Drosophila melanogaster BcDNA:AT19802 Uncharacterized protein [Q8INU9]

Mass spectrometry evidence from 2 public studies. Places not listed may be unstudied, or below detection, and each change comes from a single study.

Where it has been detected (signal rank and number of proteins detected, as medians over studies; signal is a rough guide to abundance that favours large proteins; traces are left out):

• testis [rank 3000 of 5700 (1 study)]

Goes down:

• P. entomophila infection (6 h) vs uninfected — dissected guts of adult male Drosophila melanogaster — quantified only in male uninfected (n=5)
• P. entomophila infection (16 h) vs uninfected — dissected guts of adult male Drosophila melanogaster — quantified only in male uninfected (n=5)